Caenorhabditis elegans Eukaryotic initiation factor 4A (inf-1)

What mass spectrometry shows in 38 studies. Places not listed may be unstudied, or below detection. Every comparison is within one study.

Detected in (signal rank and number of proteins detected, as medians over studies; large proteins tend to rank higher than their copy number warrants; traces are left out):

• whole animal | #100 of 4300 (5 studies, 69 to 170)
• embryo | #76 of 1900 (1 study)
• L4 larva | #120 of 3800 (2 studies)
• larva | #140 of 3300 (1 study)
• young adult | #140 of 3000 (4 studies, 36 to 170)
• whole body | #180 of 4700 (11 studies, middle half 130 to 180)
• whole organism | #170 of 4100 (6 studies, 120 to 250)
• gonad | #150 of 2500 (1 study)
• whole worm | #110 of 1400 (1 study)
• dauer larva | #180 of 3100 (1 study)
• adult worm | #160 of 2100 (1 study)
• intestine | #180 of 2100 (1 study)
• gravid adult | #300 of 3400 (1 study)
• germline | #160 of 720 (1 study)
• whole body (Caenorhabditis elegans with Salmonella enterica) | #130 of 320 (1 study)

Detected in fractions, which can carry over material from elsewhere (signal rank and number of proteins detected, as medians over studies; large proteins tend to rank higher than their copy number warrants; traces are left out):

• L4 larva, mitochondria | #86 of 5900 (1 study)
• whole-animal lysate, soluble fraction | #95 of 4000 (1 study)
• whole animal, insoluble fraction | #120 of 3900 (1 study)
• whole-animal lysate, insoluble fraction | #120 of 2700 (1 study)
• whole animal, polysomes | #200 of 2900 (1 study)
• larva, soluble fraction | #110 of 790 (1 study)

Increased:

• whole daf-2(e1370) mutant Caenorhabditis elegans larvae; L3 larvae (exiting dauer) vs dauer larvae: 1.5x (n=3)
• insoluble fraction of lysate from non-synchronized hsp-17 deletion Caenorhabditis elegans heated at 37 °C; added Sip1 vs no added chaperone: 1.7x (n=4)

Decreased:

• single whole adult Caenorhabditis elegans worms; adult day 10 vs adult day 1: 2.1x (n=10)
• single whole adult Caenorhabditis elegans worms; adult day 5 vs adult day 1: 1.9x (n=11)
• whole adult C. elegans worms; day 15 vs day 1 of adulthood, wild type: 1.6x (n=4)

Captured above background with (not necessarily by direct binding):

• immunoprecipitates from embryonic extract of Caenorhabditis elegans expressing GFP-tagged SNA-1; GFP-SNA-1 anti-GFP pull-down vs control beads: 3.2x (n=3)
• anti-MYC immunoprecipitates from embryo extracts of Caenorhabditis elegans; LIN-40::MYC pull-down vs untagged N2 control: 2.2x (n=4)